PC O-18:2_18:0

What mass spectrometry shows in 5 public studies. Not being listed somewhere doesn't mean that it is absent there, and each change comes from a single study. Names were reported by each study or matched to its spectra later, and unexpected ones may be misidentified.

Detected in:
* skeletal muscle (Danio rerio): 1 study
* tongue (Homo sapiens): 1 study
* MIA PaCa-2 cells (Homo sapiens): 1 study
* bone marrow-derived macrophages (Mus musculus): 1 study
* cultured cells (Mycoplasma mycoides): 1 study